# SRP54 domain-containing protein (SRPRA) in Cavia porcellus

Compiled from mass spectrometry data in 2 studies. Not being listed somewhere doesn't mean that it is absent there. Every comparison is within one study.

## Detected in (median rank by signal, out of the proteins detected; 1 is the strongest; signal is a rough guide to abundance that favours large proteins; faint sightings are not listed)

sclera | rank 770 of 6100 (1 study)
retina | rank 1200 of 6600 (1 study)
choroid | rank 1800 of 6700 (1 study)

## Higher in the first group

aortic constriction plus isoproterenol heart failure vs sham control, in left ventricle free wall of guinea pig hearts: 1.3x (n=4)